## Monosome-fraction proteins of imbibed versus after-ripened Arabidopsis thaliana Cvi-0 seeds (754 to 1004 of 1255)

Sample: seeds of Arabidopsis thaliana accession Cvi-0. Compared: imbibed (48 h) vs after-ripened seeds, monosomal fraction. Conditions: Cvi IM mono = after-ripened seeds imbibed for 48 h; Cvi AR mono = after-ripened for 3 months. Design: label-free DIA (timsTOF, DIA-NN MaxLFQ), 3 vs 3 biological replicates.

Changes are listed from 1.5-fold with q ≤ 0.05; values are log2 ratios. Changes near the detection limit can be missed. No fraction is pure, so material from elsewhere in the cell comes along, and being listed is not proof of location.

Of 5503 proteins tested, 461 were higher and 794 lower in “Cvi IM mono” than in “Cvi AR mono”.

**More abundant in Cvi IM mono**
4-hydroxy-tetrahydrodipicolinate synthase 1, chloroplastic (DHDPS1) [Q9LZX6]; +1.1
Probable aldo-keto reductase 3 (At1g60690) [O22707]; +1.1
Protein ASPARTIC PROTEASE IN GUARD CELL 1 (ASPG1) [Q9LS40]; +1.1
Serine/threonine-protein kinase SRK2A (SRK2A/SRK2D/SRK2I/…) [P43291]; +1.1
Bifunctional L-3-cyanoalanine synthase/cysteine synthase D2 (CYSD2) [Q9SXS7]; +1.1
Nucleic acid binding/RNA binding protein (At2g02570) [Q84K41]; +1.1
Equilibrative nucleotide transporter 1 (ENT1) [Q8VXY7]; +1.1
NifU-like protein 4, mitochondrial (NIFU4) [Q9LIG6]; +1.1
Small ribosomal subunit protein uS17c (RPS17) [P16180]; +1.1
Importin subunit alpha-3 (IMPA3) [O04294]; +1.1
Small ribosomal subunit protein mS78 (rPPR3a) (At1g55890) [Q9LG23]; +1.1
Thioredoxin domain-containing protein PLP3B (PLP3B) [Q8LCV1]; +1.1
F17A17.37 protein (ATHA2-1) [Q9SFB1]; +1.1
Fructose-bisphosphate aldolase 6, cytosolic (FBA6) [Q9SJQ9]; +1.1
Threonine synthase 1, chloroplastic (TS1) [Q9S7B5]; +1.1
10 kDa chaperonin, mitochondrial (CPN10) [P34893]; +1.1
Major latex homologue type2 (MLP2) [Q96274]; +1.1
Ran-binding protein 1 homolog c (RANBP1C) [P92985]; +1.0
Tubulin-folding cofactor A (TFCA) [O04350]; +1.0
Nascent polypeptide-associated complex subunit beta (At1g73230) [Q9CAT7]; +1.0
Peroxisomal adenine nucleotide carrier 1 (PNC1) [Q9MA90]; +1.0
Inosine-5'-monophosphate dehydrogenase 2 (At1g16350) [Q9SA34]; +1.0
WD repeat-containing protein 55 (WDR55) [O80775]; +1.0
Probable aldo-keto reductase 5 (At1g60730) [Q9ASZ9]; +1.0
Pyridoxal phosphate homeostasis protein (At1g11930) [Q944L8]; +1.0
3-methyl-2-oxobutanoate hydroxymethyltransferase 2, mitochondrial (KPHMT2) [Q9M315]; +1.0
Replication factor C subunit 3 (RFC3) [Q8VXX4]; +1.0
Succinate--CoA ligase [ADP-forming] subunit alpha-2, mitochondrial (At5g23250) [Q8LAD2]; +1.0
NADH-ubiquinone oxidoreductase chain 5 (ND5) [P29388]; +1.0
Spindle assembly abnormal protein (At3g22520) [Q9LJ94]; +1.0
Calcyclin-binding protein (At1g30070) [F4I4Q9]; +1.0
ABC transporter B family member 27 (ABCB27) [Q0WML0]; +1.0
Coiled-coil protein (At1g16210) [Q8VYC9]; +1.0
Chaperone protein dnaJ-like protein (At2g38000) [Q9SH87]; +1.0
Peptidyl-prolyl cis-trans isomerase FKBP15-2 (FKBP15-2) [Q38936]; +1.0
AMP deaminase (AMPD) [O80452]; +1.0
BTB/POZ domain protein (At3g19920) [A0A1I9LLD2]; +1.0
SNF1-related protein kinase regulatory subunit gamma-like PV42b (PV42B) [Q8GXI9]; +1.0
Alpha,alpha-trehalose-phosphate synthase [UDP-forming] 6 (TPS6) [Q94AH8]; +1.0
Ras-related protein RABD1 (RABD1) [Q9ZRE2]; +1.0
DNA ligase (At4g08310) [Q9SUE9]; +1.0
Cytochrome oxidase assembly protein (At2g43780) [A0A1P8AZ61]; +1.0
Haloacid dehalogenase-like hydrolase domain-containing protein At2g33255 (At2g33255) [Q8RYE9]; +1.0
At1g43860 (At1g43860) [Q9MAR2]; +1.0
Serine carboxypeptidase-like 25 (SCPL25) [Q8L9Y0]; +1.0
Nucleolar protein 56 (NOP56) [Q9SGT7]; +1.0
DExH-box ATP-dependent RNA helicase DExH10 (HEN2) [Q9ZVW2]; +1.0
Thioredoxin O1, mitochondrial (At2g35010) [O64764]; +1.0
Peroxygenase 2 (PXG2) [Q9FLN9]; +1.0
Alcohol dehydrogenase class-3 (ADH2) [Q96533]; +1.0
Peroxiredoxin-2B (PRXIIB) [Q9XEX2]; +1.0
26.5 kDa heat shock protein, mitochondrial (HSP26.5) [Q9SSQ8]; +1.0
Auxin-responsive GH3 family protein (At1g48660) [A0A1P8AV88]; +1.0
Glutathione S-transferase F2 (GSTF2/GSTF3) [P46422]; +1.0
3-isopropylmalate dehydrogenase 3, chloroplastic (IMDH3) [Q9SA14]; +1.0
Homoarginine-6-hydroxylase 2-ODD-C23.1 (2ODDC23.1) [Q84MB6]; +1.0
Phosphoenolpyruvate carboxykinase (ATP) 1 (PCK1) [Q9T074]; +1.0
Pyridine nucleotide-disulfide oxidoreductase domain-containing protein 2 (At5g49555) [F4K658]; +1.0
28 kDa heat/acid-stable phosphoprotein-like protein (MUSE7) [Q9FNM0]; +1.0
Pyruvate dehydrogenase E1 component subunit alpha-3, chloroplastic (PDH-E1 ALPHA) [O24457]; +1.0
Putative 4-hydroxy-4-methyl-2-oxoglutarate aldolase 3 (At5g56260) [Q9FH13]; +1.0
Dihydropyrimidinase (PYD2) [Q9FMP3]; +1.0
TatD related DNase (At3g52390) [F4J6X3]; +1.0
Serine/threonine-protein phosphatase 2A 65 kDa regulatory subunit A alpha isoform (PP2AA1) [Q38845]; +1.0
Isopentenyl-diphosphate Delta-isomerase II, chloroplastic (IPP2) [Q42553]; +1.0
T14P8.17 (At4g02360) [O81297]; +0.9
Patellin-2 (PATL2) [Q56ZI2]; +0.9
Cysteine synthase, mitochondrial (OASC) [Q43725]; +0.9
At1g14950/F10B6_18 (MLP1) [Q39132]; +0.9
Protein NCA1 (NCA1) [Q9M2V1]; +0.9
Peroxisomal isocitrate dehydrogenase [NADP] (ICDH) [Q9SLK0]; +0.9
Oil body-associated protein 2A (OBAP2A) [Q941A4]; +0.9
Polyprotein of EF-Ts, chloroplastic (PETs) [Q9SZD6]; +0.9
Nucleolin (At1g65090) [F4I9U3]; +0.9
Peroxisomal fatty acid beta-oxidation multifunctional protein MFP2 (MFP2) [Q9ZPI5]; +0.9
Ankyrin repeat domain-containing protein 2A (AKR2A) [Q9SAR5]; +0.9
AT3g15090/K15M2_24 (At3g15090) [Q9LK96]; +0.9
Transmembrane/coiled-coil protein (DUF726) (At4g36210) [B3H797]; +0.9
At5g19860 (At5g19860) [Q7XA63]; +0.9
Pyridoxal kinase (PK) [Q8W1X2]; +0.9
Oleosin 14.9 kDa (OL3) [Q43284]; +0.9
Peptide methionine sulfoxide reductase A2 (MRSA2) [Q9LY15]; +0.9
Protein disulfide isomerase-like 1-6 (PDIL1-6) [Q66GQ3]; +0.9
Tryptophan synthase beta chain 1, chloroplastic (TSB1/TSB2) [P14671]; +0.9
NPL4-like protein 2 (At2g47970) [O82264]; +0.9
Choline transporter protein 1 (CHER1) [Q94AN2]; +0.9
Plant UBX domain-containing protein 10 (PUX10) [Q9M0N1]; +0.9
Protein BOBBER 1 (BOB1) [Q9LV09]; +0.9
Phosphoenolpyruvate carboxylase family protein (At2g43180) [Q8GYI4]; +0.9
Ubiquinone biosynthesis monooxygenase COQ6, mitochondrial (COQ6) [F4J6I6]; +0.9
Desiccation-like protein (At1g47980) [F4HWR0]; +0.9
P-loop containing nucleoside triphosphate hydrolases superfamily protein (EMB2765) [Q8L5Y4]; +0.9
At1g56440 (TPR5) [Q5XF05]; +0.9
AT5g63620/MBK5_9 (HER2) [Q93ZM6]; +0.9
Pathogenesis-related family protein (At1g78780) [F4IBV1]; +0.9
Ornithine aminotransferase, mitochondrial (DELTA-OAT) [Q9FNK4]; +0.9
Pentatricopeptide repeat-containing protein At1g26460, mitochondrial (At1g26460) [Q9FZD1]; +0.9
Fes1A (FES1A) [Q84J81]; +0.9
AP-2 complex subunit mu (AP2M) [O23140]; +0.9
Monofunctional riboflavin biosynthesis protein RIBA 2, chloroplastic (RIBA2) [Q6NLQ7]; +0.9
Probable aldo-keto reductase 2 (AGD2) [Q84M96]; +0.8
Deoxyuridine 5'-triphosphate nucleotidohydrolase (DUT) [Q9STG6]; +0.8
Transcription regulator (NOT1) [F4HVV6]; +0.8
RAN GTPase-activating protein 1 (RANGAP1) [Q9LE82]; +0.8
Prostaglandin E synthase 2 (MJC20.26) [Q9FHX0]; +0.8
Ribosome-recycling factor, chloroplastic (At3g01800) [Q6NQM0]; +0.8
20 kDa chaperonin, chloroplastic (CPN20) [O65282]; +0.8
Eukaryotic translation initiation factor 3 subunit L (At5g25754) [F4JY76]; +0.8
ATP synthase subunit gamma, mitochondrial (ATPC) [Q96250]; +0.8
Small GTPase LIP1 (LIP1) [Q9C5J9]; +0.8
GDSL esterase/lipase At5g03610 (At5g03610) [Q9LZS7]; +0.8
Fructose-1,6-bisphosphatase, cytosolic (CYFBP) [Q9MA79]; +0.8
Ras-related protein RABA1a (RABA1A) [P28185]; +0.8
UDP-glycosyltransferase 91B1 (UGT91B1) [Q9LSM0]; +0.8
Superoxide dismutase [Fe] 1, chloroplastic (FSD1) [P21276]; +0.8
Acetylornithine deacetylase (At4g17830) [Q9C5C4]; +0.8
Chaperonin CPN60-like 2, mitochondrial (At3g13860) [Q93ZM7]; +0.8
Peptidyl-prolyl cis-trans isomerase (At1g26550) [Q9FE18]; +0.8
UDP-arabinopyranose mutase 1 (RGP1) [Q9SRT9]; +0.8
Citrate synthase 3, peroxisomal (CSY3) [Q9SJH7]; +0.8
Plant intracellular Ras-group-related LRR protein 3 (PIRL3) [Q8W4Q3]; +0.8
Serine carboxypeptidase-like 29 (SCPL29) [Q949Q7]; +0.8
T7N9.21 (At1g27150) [Q9LFX3]; +0.8
AT1G11360 protein (At1g11360) [C0Z2J1]; +0.8
Large ribosomal subunit protein mL46 (DECOY) [Q8L7U3]; +0.8
FAD-dependent oxidoreductase family protein (At5g67290) [Q9FN21]; +0.8

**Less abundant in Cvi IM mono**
Expressed protein (At2g14835) [Q944Q6]; -1.5
Serine/threonine protein phosphatase 2A regulatory subunit B''beta (B''BETA/B''GAMMA) [Q5QIT3]; -1.5
Calcium-dependent lipid-binding family protein (At1g48090) [A0A1P8AMQ1]; -1.5
Protein trichome birefringence-like 13 (TBL13) [Q9ZQR5]; -1.5
Cytochrome b561 and DOMON domain-containing protein At3g07570 (At3g07570) [Q0WRW8]; -1.5
Probable methyltransferase PMT11 (At2g39750) [O22285]; -1.5
Expressed protein (At2g36885) [Q8S8F1]; -1.5
Cold shock protein 1 (CSP1) [O65639]; -1.5
Thioredoxin-like protein CITRX, chloroplastic (CITRX) [Q9M7X9]; -1.5
Lipoamide acyltransferase component of branched-chain alpha-keto acid dehydrogenase complex, mitochondrial (BCE2) [Q9M7Z1]; -1.5
NADPH-dependent thioredoxin reductase 3 (NTRC) [O22229]; -1.5
Exostosin family protein (At4g32790) [O65522]; -1.5
Folate-biopterin transporter 1, chloroplastic (At2g32040) [Q9SKZ5]; -1.5
Sucrose nonfermenting 4-like protein (SNF4) [Q944A6]; -1.5
Glucan endo-1,3-beta-glucosidase 12 (At4g29360) [Q8VYE5]; -1.5
Protein TRANSPARENT TESTA 9 (TT9) [Q8W4P9]; -1.5
Sulfhydryl oxidase 2 (QSOX2) [Q9ZU40]; -1.5
MA3 DOMAIN-CONTAINING TRANSLATION REGULATORY FACTOR 3 (MRF3) [Q8W4Q4]; -1.5
Inositol-3-phosphate synthase isozyme 1 (IPS1/IPS2) [P42801]; -1.5
Signal recognition particle subunit SRP68 (At5g61970) [Q9FH46]; -1.5
Ribulose bisphosphate carboxylase small subunit 2B, chloroplastic (RBCS-2B/RBCS-3B) [P10797]; -1.5
Structural maintenance of chromosomes protein 1 (SMC1) [Q6Q1P4]; -1.5
4-coumarate--CoA ligase 1 (4CL1) [Q42524]; -1.5
Zinc finger CCCH domain-containing protein 36 (At3g12130) [Q9C7C3]; -1.5
EP1-like glycoprotein 2 (At1g78830) [Q9ZVA2]; -1.5
Probable methyltransferase PMT6 (At3g10200) [Q84TJ0]; -1.5
AWPM-19-like family protein (At1g04560) [O23029]; -1.5
Endoglucanase 10 (At1g75680) [Q8LCP6]; -1.5
Endochitinase At2g43590 (At2g43590) [O24658]; -1.5
Fasciclin-like arabinogalactan protein 13 (FLA13) [Q9FFH6]; -1.5
HEAT repeat-containing protein (ESP4) [Q9M033]; -1.4
Gibberellin-regulated protein 3 (GASA3) [P46687]; -1.4
Probable protein phosphatase 2C 75 (AHG1) [Q9FLI3]; -1.4
Subtilisin-like protease SBT1.8 (SBT1.8) [Q9ZUF6]; -1.4
Alpha-dioxygenase 1 (DOX1) [Q9SGH6]; -1.4
PsbP domain-containing protein 5, chloroplastic (PPD5) [P82715]; -1.4
COP9 signalosome complex subunit 7 (CSN7) [Q94JU3]; -1.4
ABC transporter G family member 11 (ABCG11) [Q8RXN0]; -1.4
Synaptotagmin-1 (SYT1) [Q9SKR2]; -1.4
Vesicle-associated membrane protein 722 (VAMP722/VAMP721) [P47192]; -1.4
Protein DEFECTIVE IN EXINE FORMATION 1 (DEX1) [F4IYM4]; -1.4
Beta-glucosidase 16 (BGLU16) [Q9M1D0]; -1.4
Low-density receptor-like protein (At3g02900) [F4IYH7]; -1.4
Putative calcium-transporting ATPase 7, plasma membrane-type (ACA7/ACA2) [O64806]; -1.4
DNA-directed RNA polymerases II and IV subunit 5A (NRPB5A) [O81098]; -1.4
AT4g39510/F23K16_140 (CYP96A12) [Q9SVA7]; -1.4
Exocyst complex component SEC15B (SEC15B) [F4JHH5]; -1.4
ISWI chromatin-remodeling complex ATPase CHR17 (CHR17/CHR11) [F4JY24]; -1.4
Aberrant root formation protein 4 (ALF4) [Q84VX3]; -1.4
Flavone 3'-O-methyltransferase 1 (OMT1) [Q9FK25]; -1.4
Protein COBRA (COB) [Q94KT8]; -1.4
Glutathione S-transferase F5 (GSTF5) [Q9SRY6]; -1.4
UBP1-associated protein 2B (UBA2B/UBA2A) [O80678]; -1.4
No exine formation 1 (NEF1) [A0A1P8BD81]; -1.4
ATP-citrate synthase alpha chain protein 1 (ACLA-1) [Q9SGY2]; -1.4
Probable methyltransferase PMT28 (At1g19430) [Q9LN50]; -1.4
Reticulon-like protein B4 (RTNLB4) [Q9FFS0]; -1.4
Ribulose bisphosphate carboxylase small subunit 1B, chloroplastic (RBCS-1B) [P10796]; -1.4
Expansin-B1 (EXPB1) [Q9SKU2]; -1.4
Synaptotagmin-5 (SYT5) [Q8L706]; -1.4
26S proteasome non-ATPase regulatory subunit 1 homolog B (RPN2B) [Q9MAT0]; -1.4
Hexokinase-like 1 protein (At1g47840) [Q9FZG4]; -1.4
ATP-dependent zinc metalloprotease FTSH 5, chloroplastic (FTSH5) [Q9FH02]; -1.4
Golgi SNAP receptor complex member 1-1 (GOS11) [Q9LMP7]; -1.4
Peptidyl-prolyl cis-trans isomerase CYP23 (CYP23) [Q8LDR3]; -1.4
ATP-dependent zinc metalloprotease FTSH 1, chloroplastic (FTSH1/FTSH5) [Q39102]; -1.4
At5g11730 (At5g11730) [Q9LYF7]; -1.4
Butyrate--CoA ligase AAE11, peroxisomal (AAE11/AAE20) [Q9C8D4]; -1.4
T6D22.13 (At1g08050) [Q9LN03]; -1.4
AT4g27020/F10M23_360 (At4g27020) [Q9SZ41]; -1.4
COP9 signalosome complex subunit 3 (CSN3) [Q8W575]; -1.4
Phospholipid-transporting ATPase 2 (ALA2) [P98205]; -1.4
Defensin-like protein 195 (ATTI1) [Q42328]; -1.4
Protein LYK5 (LYK5) [O22808]; -1.4
Vesicle transport protein (At4g26550) [Q2HIG7]; -1.4
Transmembrane protein (At3g28720) [A0A1I9LQC2]; -1.4
PRA1 family protein B2 (PRA1B2) [Q9SIY7]; -1.4
ALA-interacting subunit 1 (ALIS1/ALIS3) [Q9LTW0]; -1.4
Probable pectinesterase/pectinesterase inhibitor 64 (PME64) [Q8L7Q7]; -1.4
Probable xyloglucan endotransglucosylase/hydrolase protein 25 (XTH25) [Q38907]; -1.3
Peroxidase 43 (PER43) [Q9SZH2]; -1.3
ABC transporter G family member 8 (ABCG8) [Q9FLX5]; -1.3
GLABROUS1 enhancer-binding protein (GEBP) [Q9ASZ1]; -1.3
AAA-type ATPase family protein (At4g02470) [Q0WM93]; -1.3
Small ribosomal subunit protein eS12z (RPS12A) [Q9S9P1]; -1.3
Apyrase 1 (APY1) [Q9SQG2]; -1.3
Protease Do-like 8, chloroplastic (DEGP8) [Q9LU10]; -1.3
Fructose-1,6-bisphosphatase 1, chloroplastic (CFBP1) [P25851]; -1.3
Small ribosomal subunit protein RACK1y (RACK1B/RACK1C) [Q9C4Z6]; -1.3
Cold shock domain-containing protein 3 (CSP3) [Q94C69]; -1.3
Formin-like protein 13 (FH13) [Q9LVN1]; -1.3
GPI transamidase component family protein / Gaa1-like family protein (At5g19130) [F4JZM4]; -1.3
Serine/threonine protein phosphatase 2A 55 kDa regulatory subunit B alpha isoform (PP2AB1) [Q38821]; -1.3
MAG2-interacting protein 2 (MIP2) [Q9FIN7]; -1.3
Probable glycosyltransferase At5g03795 (At5g03795) [Q9FFN2]; -1.3
F7A19.25 protein (At1g14170) [Q9XI71]; -1.3
SNARE-like superfamily protein (TRAPPC2) [F4HTY0]; -1.3
Caffeoyl-CoA O-methyltransferase 1 (CCOAOMT1) [O49499]; -1.3
Exocyst complex component SEC10b (SEC10b) [X5JB51]; -1.3
Paired amphipathic helix protein Sin3-like 3 (SNL3) [O48686]; -1.3
DnaJ protein P58IPK homolog (P58IPK) [Q9LYW9]; -1.3
Magnesium dechelatase SGR1, chloroplastic (SGR1/SGR2) [O82741]; -1.3
Calponin-like domain protein (At1g20970) [F4HWC3]; -1.3
Arogenate dehydratase 3, chloroplastic (ADT3) [Q9ZUY3]; -1.3
Gb|AAF56406.1 (EMB1441) [Q9LTX7]; -1.3
Alpha-aminoadipic semialdehyde synthase (LKR/SDH) [Q9SMZ4]; -1.3
Exocyst complex component SEC5A (SEC5A) [Q8S3U9]; -1.3
Transmembrane 9 superfamily member 11 (TMN11) [Q9FYQ8]; -1.3
NAD(P)H dehydrogenase (quinone) FQR1 (FQR1) [Q9LSQ5]; -1.3
Exocyst complex component EXO84B (EXO84B) [Q9LTB0]; -1.3
ABC transporter B family member 2 (ABCB2) [Q8LPK2]; -1.3
Phytochrome E (PHYE) [P42498]; -1.3
AP-1 complex subunit gamma-2 (At1g60070) [Q9ZUI6]; -1.3
Alpha-mannosidase 2 (GMII) [Q9LFR0]; -1.3
Vacuolar-processing enzyme alpha-isozyme (At2g25940) [P49047]; -1.3
Bifunctional inhibitor/lipid-transfer protein/seed storage 2S albumin superfamily protein (At1g48750) [Q94AQ3]; -1.3
Alpha/beta-Hydrolases superfamily protein (MAGL1) [O04083]; -1.3
Ypt/Rab-GAP domain of gyp1p superfamily protein (At1g04830) [F4I5T4]; -1.3
Probable pectate lyase 8 (At3g07010) [Q9M8Z8]; -1.3
Serine/threonine-protein kinase STY46 (STY46) [F4JTP5]; -1.3
Poly [ADP-ribose] polymerase 1 (PARP1) [Q9ZP54]; -1.3
Transmembrane emp24 domain-containing protein p24beta3 (At3g22845) [Q9LIL4]; -1.3
Methionine aminopeptidase 1A (MAP1A) [Q9SLN5]; -1.3
Proline-rich extensin-like family protein (MNC17.8) [Q84JV0]; -1.3
Protein EXORDIUM-like 1 (EXL1) [Q9C6E4]; -1.3